**Mus musculus Nudt3 (Diphosphoinositol polyphosphate phosphohydrolase 1)**

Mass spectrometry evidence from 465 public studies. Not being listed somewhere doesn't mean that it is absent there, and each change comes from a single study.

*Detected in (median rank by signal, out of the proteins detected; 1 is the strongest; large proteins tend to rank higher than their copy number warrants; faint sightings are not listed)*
midbrain: #130 of 5100 (1 study)
forebrain excitatory neurons: #340 of 4700 (1 study)
brain interstitial fluid: #150 of 510 (1 study)
inhibitory forebrain neurons: #420 of 3800 (1 study)
sciatic nerve: #520 of 5500 (6 studies, 350 to 1800)
cortex: #460 of 4200 (3 studies, 190 to 990)
brainstem: #660 of 5000 (2 studies, 400 to 920)
corpus callosum: #710 of 5100 (2 studies, 470 to 960)
primary neurons: #1000 of 9200 (1 study)
frontal cortex: #590 of 2800 (2 studies, 220 to 950)
hippocampus: #720 of 4100 (44 studies, middle half 560 to 1000)
hypothalamus: #700 of 3600 (8 studies, middle half 620 to 890)
brain: #940 of 5400 (39 studies, middle half 590 to 1300)
cerebral cortex: #940 of 4400 (14 studies, middle half 850 to 1000)
pancreatic epithelial cells: #1100 of 5400 (1 study)
neuroblastoma tumor: #1400 of 8200 (2 studies, 880 to 2000)
lens fiber cells: #780 of 2300 (1 study)
microglia: #1300 of 6300 (7 studies, 920 to 3100)
dentate gyrus granule cell layer: #1000 of 3700 (1 study)
spinal cord: #960 of 3300 (5 studies, 470 to 1200)
peripheral nerve: #910 of 2900 (1 study)
medial prefrontal cortex: #830 of 2400 (1 study)
striatum: #1200 of 4900 (8 studies, middle half 880 to 1500)
nucleus accumbens: #710 of 1700 (4 studies, 520 to 800)
right atrium: #1300 of 5500 (2 studies, 690 to 1900)
embryonic cerebral cortex: #1400 of 6200 (2 studies, 1200 to 1500)
cardiac outflow tract: #1400 of 6200 (1 study)
cortical cultures (Mus musculus with Human alphaherpesvirus 1): #1200 of 4100 (1 study)
hippocampal CA pyramidal cell layer: #1100 of 3800 (1 study)
caudate putamen: #720 of 1500 (1 study)
cortical cultures: #1200 of 4200 (1 study)
muscle stem cells: #1500 of 5900 (2 studies, 720 to 2200)
blood plasma: #950 of 2400 (1 study)
thymus: #1800 of 7800 (3 studies, 1100 to 2300)
ventral tegmental area: #1100 of 3200 (1 study)
thalamus: #1400 of 5200 (2 studies, 700 to 2200)
left ventricle: #1400 of 4800 (4 studies, 960 to 2700)
dentate gyrus: #1300 of 3800 (2 studies, 1100 to 1400)
left atrium: #1500 of 5300 (2 studies, 840 to 2200)
skeletal muscle: #1300 of 3800 (9 studies, middle half 1200 to 2300)
cultured microglia: #1700 of 7000 (1 study)
splenic red pulp macrophages: #1700 of 6400 (1 study)
retina: #1400 of 4500 (9 studies, middle half 1200 to 1600)
cultured hippocampal neurons: #1400 of 4400 (1 study)
tibialis anterior muscle: #1100 of 2500 (2 studies, 900 to 1200)
paw skin: #1800 of 6900 (2 studies, 1400 to 2200)
medial forebrain bundle: #840 of 1500 (1 study)
cerebrospinal fluid: #1000 of 2100 (2 studies, 970 to 1000)
neural stem cells: #1800 of 6500 (2 studies, 1500 to 2100)
prefrontal cortex: #1700 of 5600 (4 studies, 750 to 3300)
tenocytes: #1800 of 6200 (1 study)
neural retina: #1800 of 6200 (2 studies, 1200 to 2400)
aorta: #1500 of 4400 (3 studies, 1400 to 2400)
right ventricle: #1600 of 4900 (2 studies, 960 to 2300)
γδT17 cells: #1800 of 6100 (1 study)
C2C12 myoblasts: #980 of 1700 (1 study)
cortico-hippocampal neurons: #1500 of 3800 (1 study)
bone marrow neutrophils: #1500 of 4000 (3 studies, 1000 to 2900)
kidney glomerulus: #2300 of 8800 (1 study)
calvarial osteoblasts: #1700 of 4800 (1 study)
astrocytes: #2000 of 6800 (2 studies, 860 to 3200)
spinal cord stem cell cultures: #1700 of 4900 (1 study)
cortical neurons (Mus musculus with West Nile virus): #1700 of 4800 (1 study)
cortical neurons: #1700 of 4900 (9 studies, middle half 1000 to 1900)
ventral mesencephalon: #940 of 1500 (1 study)
cerebellum: #1400 of 3400 (9 studies, middle half 930 to 1600)
CD4+ T cells: #2000 of 6600 (6 studies, 1300 to 3500)
subcutaneous white adipose tissue: #1900 of 6100 (3 studies, 1500 to 2400)
hematopoietic progenitor cells: #2000 of 6600 (1 study)
dorsal root ganglion: #2200 of 7900 (3 studies, 1300 to 2700)
lung: #2000 of 6300 (12 studies, middle half 1600 to 2700)
pancreatic islets: #1900 of 5700 (4 studies, 1300 to 3600)
GT1-7 cells: #1600 of 3700 (1 study)
round spermatids: #2000 of 6100 (2 studies, 1200 to 2900)
adipose tissue: #2100 of 6500 (1 study)
mixed forebrain culture: #1500 of 3300 (1 study)
rectus femoris muscle: #1300 of 2700 (1 study)
oocytes and preimplantation embryos: #1300 of 2600 (1 study)
spinal cord neural stem cells: #1900 of 5400 (1 study)
leukemia stem cells: #2100 of 6100 (2 studies, 1900 to 2200)
stomach: #2300 of 7700 (3 studies, 1800 to 3300)
lung adenocarcinoma cells: #2000 of 5500 (1 study)
heart: #1800 of 4400 (21 studies, middle half 1300 to 2000)
spleen: #2200 of 7000 (10 studies, middle half 2000 to 2800)
large intestine: #2300 of 7300 (1 study)
gastrocnemius muscle: #1600 of 3800 (4 studies, 1300 to 1900)
gonadal adipose tissue: #2200 of 6400 (1 study)
visceral adipose tissue: #2100 of 6300 (2 studies, 1300 to 3000)
cortical GFP-negative cells: #1700 of 3900 (2 studies, 1500 to 1900)
subcutaneous adipose tissue: #2100 of 6200 (2 studies, 1400 to 2800)
activated CD4+ T cells: #1800 of 4600 (2 studies, 1600 to 2100)
bone marrow: #2400 of 7600 (2 studies, 2000 to 2800)
jejunum: #2400 of 7600 (2 studies, 1700 to 3100)
hippocampal slice culture: #1200 of 1700 (1 study)
spinal cord macrophages: #2600 of 8400 (1 study)
heart left ventricle: #1900 of 4600 (4 studies, 1400 to 3200)
forearm bone: #2200 of 6400 (1 study)
muscle: #1700 of 3500 (1 study)
diaphragm: #2200 of 6100 (1 study)
skin fibroblasts: #2100 of 5400 (1 study)
lens: #1600 of 3100 (2 studies)
peritoneal macrophages: #2400 of 6800 (1 study)
intestine: #2600 of 7600 (3 studies, 2100 to 4800)
testis: #2200 of 5500 (8 studies, middle half 1900 to 2700)
ovary: #2500 of 6900 (2 studies, 1600 to 3400)
full-grown oocytes: #1900 of 4200 (1 study)
blood progenitor cells: #2700 of 8300 (1 study)
forebrain: #2100 of 4700 (2 studies, 710 to 3400)
lymph node T cells: #2600 of 7000 (1 study)
pelvis: #2400 of 6100 (1 study)
morula: #2100 of 4300 (2 studies, 390 to 3700)
cancer-associated fibroblasts: #2300 of 5500 (1 study)
spermatocytes: #2600 of 7000 (1 study)
Hepa 1-6 cells: #2500 of 6100 (2 studies, 1400 to 3600)
lung neutrophils: #2000 of 4000 (2 studies, 1300 to 2700)
pancreatic cancer organoids: #2300 of 5100 (1 study)
embryonic fibroblasts: #2600 of 6400 (14 studies, middle half 2000 to 3400)
MEF cells: #2300 of 5100 (1 study)
mast cells: #2600 of 6600 (1 study)
soleus muscle: #2300 of 4800 (5 studies, 1600 to 2600)
posterior presomitic mesoderm: #2800 of 7400 (1 study)
reticulocytes: #1600 of 2500 (1 study)
kidney: #2700 of 6300 (10 studies, middle half 2300 to 3200)
C2C12 cells: #2800 of 7200 (1 study)
small cell lung cancer cells: #2600 of 5700 (1 study)
synovial fluid cells: #1900 of 3100 (1 study)
NCU10K cells: #2000 of 3600 (1 study)
AML cells: #2600 of 5600 (1 study)
marginal zone B cells: #2400 of 4900 (1 study)
splenic marginal zone B cells: #2400 of 4900 (1 study)
fibroblasts: #3100 of 7900 (1 study)
epididymal white adipose tissue: #2400 of 4800 (3 studies, 2300 to 3000)
hippocampal neurons: #3000 of 7300 (2 studies, 830 to 5100)
Ba/F3 cells: #2600 of 5700 (1 study)
mini-oocytes: #2700 of 6000 (1 study)
femur: #2800 of 6200 (1 study)
naive CD4+ T cells: #2300 of 4200 (2 studies, 1900 to 2700)
NSC-34 cells: #2900 of 6300 (1 study)
thoracic aorta: #3200 of 7900 (1 study)
brain endothelial cells: #2900 of 6400 (2 studies, 2700 to 3100)
spermatogonia: #2800 of 5900 (2 studies, 2600 to 3000)
nucleus pulposus: #2400 of 4300 (1 study)
sperm: #2400 of 4200 (3 studies, 1600 to 2700)
BV-2 cells: #3100 of 7100 (2 studies, 2400 to 3800)
cortical astrocytes: #3000 of 6500 (1 study)
bone marrow-derived dendritic cells: #2100 of 3200 (1 study)
brown adipose tissue: #2800 of 6000 (5 studies, 1800 to 3700)
CD8+ T cells: #3100 of 6900 (8 studies, middle half 2400 to 3800)
pericytes: #2600 of 5000 (1 study)
cardiomyocytes: #2800 of 5800 (2 studies, 2200 to 3500)
peritoneal mast cells: #2600 of 4700 (1 study)
somites: #3300 of 7500 (1 study)
colon: #3400 of 8200 (4 studies, 1800 to 4300)
lung tumor: #2700 of 5000 (2 studies, 2500 to 2900)
blood myeloid cells: #3000 of 6000 (1 study)
neural progenitor cells: #2600 of 4600 (2 studies, 1400 to 3800)
B cells: #3200 of 6800 (2 studies, 2800 to 3600)
colon (Mus musculus with Citrobacter rodentium): #2700 of 4700 (1 study)
bone marrow-derived macrophages: #3100 of 6300 (4 studies, 1800 to 3700)
spleen B cells: #3100 of 5900 (2 studies, 2800 to 3400)
embryonic stem cells: #3000 of 5700 (10 studies, middle half 2300 to 3500)
Neuro-2a cells: #3400 of 7200 (2 studies, 2200 to 4600)
mIMCD3 cells: #3000 of 5400 (1 study)
activated B cells: #3600 of 7800 (2 studies, 3300 to 3900)
T cells: #3400 of 6800 (2 studies, 2500 to 4200)
MH22a cells: #3300 of 6300 (1 study)
gonadal white adipocytes: #3600 of 7600 (1 study)
anterior presomitic mesoderm: #3600 of 7500 (1 study)
blood basophils: #2500 of 3700 (1 study)
small intestine: #3400 of 6900 (1 study)
glomeruli: #4100 of 9700 (1 study)
alveolar macrophages: #2700 of 4000 (1 study)
RAW264.7 cells: #3100 of 5300 (3 studies, 2800 to 3200)
podocytes: #3700 of 7400 (1 study)
ML-1 cells: #3600 of 7000 (1 study)
liver: #3500 of 6500 (24 studies, middle half 2800 to 4300)
NIH-3T3 cells: #3200 of 5500 (2 studies, 2200 to 4300)
cytotoxic T cells: #3600 of 6600 (5 studies, 2500 to 4000)
head: #3300 of 5800 (1 study)
CLU177 cells: #2800 of 4100 (1 study)
bone marrow monocytes: #2900 of 4200 (1 study)
iKras PDAC cells: #3200 of 5100 (1 study)
J774A.1 cells: #3500 of 5900 (1 study)
Th2 cells: #3800 of 7100 (1 study)
B16 cells: #3400 of 5600 (1 study)
gastruloids: #3300 of 5000 (1 study)
calvaria: #3100 of 4600 (1 study)
IMG microglial cells: #4100 of 7700 (2 studies, 3900 to 4300)
liver sinusoidal endothelial cells: #3700 of 6500 (1 study)
small intestine epithelium: #3200 of 4900 (1 study)
B16-F10 cells: #4000 of 7400 (1 study)
pluripotent stem cells: #3900 of 7000 (1 study)
immortalized bone marrow-derived macrophages: #3300 of 5100 (3 studies, 3100 to 3600)
pancreas: #4200 of 7400 (2 studies, 3200 to 5200)
blastocyst: #3500 of 5200 (2 studies, 3100 to 3900)
preosteoclasts: #3600 of 5600 (1 study)
LLC cells: #3700 of 5500 (1 study)
MutuDC cells: #4100 of 6400 (1 study)
N9 microglia: #4200 of 6300 (1 study)
pancreatic cancer cells: #4500 of 7100 (1 study)
glomerulus: #4400 of 6300 (3 studies, 1800 to 5300)
hepatoma cells: #5400 of 8600 (1 study)
intestinal epithelial cells: #5000 of 7300 (1 study)

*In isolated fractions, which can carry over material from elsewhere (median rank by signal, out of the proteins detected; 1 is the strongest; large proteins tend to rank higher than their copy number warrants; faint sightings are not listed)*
hippocampus, cytosol: #330 of 7800 (1 study)
cerebral cortex, cytosol: #390 of 8200 (1 study)
hippocampus, soluble fraction: #260 of 1500 (1 study)
bone marrow neutrophils, neutrophil extracellular traps: #540 of 4600 (1 study)
bone marrow neutrophils, neutrophil extracellular traps (Mus musculus with SFTS virus): #580 of 4200 (1 study)
brain, extracellular vesicles: #600 of 3700 (1 study)
cortical cultures, culture medium (Mus musculus with Human alphaherpesvirus 1): #610 of 2600 (1 study)
cortical cultures, culture medium: #660 of 2500 (1 study)
brain and spinal cord, myelin: #890 of 4400 (1 study)
mesothelial cells, cytosol: #920 of 4200 (1 study)
cerebral cortex, synaptosomes: #1200 of 6400 (2 studies, 940 to 1400)
hippocampus, synaptosomes: #1100 of 5000 (3 studies, 950 to 1300)
brain microvessels, microvascular fragments: #1600 of 9100 (1 study)
bone marrow, cytoplasm: #1400 of 7300 (1 study)
small intestinal epithelial cells, cytosol: #1400 of 4900 (1 study)
striatum, synaptosomes: #1900 of 7800 (1 study)
gonadal white adipocytes, culture medium: #1800 of 6900 (1 study)

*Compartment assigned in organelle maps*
cytosol: E14TG2a cells

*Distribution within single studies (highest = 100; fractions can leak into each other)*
brain 100, liver 37, kidney 30
thymus 100, spleen 50, lung 23, kidney 14
microglia 100, cultured microglia 32, BV-2 cells 22
brain 100, liver 29, kidney 26
brain 100, heart 59, skeletal muscle 45, subcutaneous white adipose tissue 25, down to liver 8
sciatic nerve 100, dorsal spinal cord 60, dorsal root ganglion 22, paw skin 11
fractions of neural stem cells: cytosol 100, whole 44, nucleus 6

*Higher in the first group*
primary B cells from mouse lymph nodes, activated in culture | rapamycin vs no rapamycin, both with anti-IgM + anti-CD40 + IL-4 | 1.6-fold (n=3)
sorted CD45-intermediate B220-intermediate IgM-negative pro- and pre-B cell precursors from bone marrow of mice | leukemia with heterozygous mutant IL7R vs control pro/pre-B cells | quantified only in IL7R het leukemia (n=3)
mouse embryonic stem cell-derived gastruloids | 48 h vs 0 h | 1.5-fold (n=3)
mouse embryonic stem cell-derived gastruloids | 96 h vs 0 h | 2-fold (n=3)
mouse embryonic stem cell-derived gastruloids | 120 h vs 0 h | 2.5-fold (n=3)
cultured mouse keratinocytes co-cultured with dermal fibroblasts | Foxn1 overexpression vs GFP control, both in normoxia | 1.6-fold
cultured mouse keratinocytes co-cultured with dermal fibroblasts | Foxn1 overexpression vs GFP control, both in hypoxia | 1.7-fold
mouse kidney medullary (KM) cells | ethanol vs untreated, in Bbs4 knockout cells | quantified only in Bbs4 KO EtOH (n=3)
allograft tumors of mouse melanoma cells grown in C57BL/6 mice | Ndufs4 knockout vs non-targeting control | 1.5-fold (n=4)
sorted blood reticulocytes of mice | Maea conditional knockout (Vav1-Cre) vs wild type | 1.5-fold (n=2)

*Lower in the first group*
B cells purified from lymph nodes of adult C57BL/6 mice | anti-CD40 + IL-4 (40 h) vs naive | 1.5-fold (n=3)
primary CD4+ T cells from mice transduced with an empty vector | CD3/CD28 activation for 24 h vs non-stimulated, empty vector | 1.6-fold (n=4)
primary CD4+ T cells from mice transduced with an empty vector | CD3/CD28 activation for 48 h vs non-stimulated, empty vector | 1.9-fold (n=4)
mouse embryonic fibroblasts and early iPSC colonies during reprogramming with Yamanaka factors | CYLD-deficient vs wild-type, day 3 of reprogramming | 2.5-fold (n=3)
mouse embryonic fibroblasts and early iPSC colonies during reprogramming with Yamanaka factors | CYLD-deficient vs wild-type, day 4 of reprogramming | 3.1-fold (n=3)
mouse embryonic stem cells (E14TG2a) differentiated towards epiblast-like cells | 72 h of epiblast-like cell induction vs untreated | 1.7-fold (n=4)
gastrocnemius muscle of adult male mice | COX10 knockout vs wild type | 1.6-fold (n=3)
hippocampus of mice | 18 months vs 3 months old, wild type | 1.6-fold (n=4)
intestinal epithelial cells isolated from the colon of mice | wild-type Citrobacter rodentium infection vs uninfected | 1.6-fold (n=2)
kidney of C57BL/6J mice | 4 weeks vs 1 week of age | 1.6-fold (n=10)
oocyte-like cells (mini-oocytes) induced in culture from mouse embryonic stem cells vs fully grown oocytes collected from ovaries of mice | 4F mini-oocytes (day 21) vs in vivo fully grown oocytes | 1.6-fold (n=3)
striatum of mice | R6/2 vs non-carrier, both with astrocyte-targeted ZFP | quantified only in Astrocyte ZFP wild-type striatum (n=3)
synaptic membrane fraction from striatum of mice | glutamatergic neuron-specific Fbxo7 knockout vs wild type | 1.6-fold (n=3)
subcutaneous white adipose tissue of adult male C57BL/6 mice | high-fat diet in low responders vs control diet | 1.6-fold (n=5)

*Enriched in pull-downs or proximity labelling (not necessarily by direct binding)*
streptavidin pull-downs from medial forebrain bundle of adult mice with APEX2 expressed in dopaminergic neurons | APEX2 labeling vs APEX2-negative control | quantified only in MFB APEX2 (n=4)

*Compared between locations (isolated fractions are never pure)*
extracellular vesicles from mouse 4T1 breast cancer cells | MoVes vs small EVs | 1.7-fold higher (n=3)
Mus musculus | isolated brain endothelial cells vs full brain tissue | 9.6-fold lower (n=4)
Mus musculus | GFP-positive interneurons vs GFP-negative cells, both from sham mice | 2-fold higher (n=6)
Mus musculus | dorsal spinal cord vs dorsal root ganglia | 2.6-fold higher (n=6)
Mus musculus | kidney vs brain | 3.4-fold lower (n=2)
Mus musculus | kidney vs brain | 3.9-fold lower (n=2)
heart tissue of mice | left atrium vs left ventricle | 2-fold higher (n=3)
Mus musculus | Lgr5-high cells vs Lgr5-low cells | 1.8-fold lower (n=12)
Mus musculus | liver vs brain | 2.7-fold lower (n=2)
Mus musculus | liver vs brain | 3.5-fold lower (n=2)
mouse neural stem cells | nucleus vs whole cell input | 7.2-fold lower (n=4)
mouse neural stem cells | nucleus vs cytosol | 16-fold lower (n=4)
Mus musculus | thymus vs spleen | 1.6-fold higher (n=3)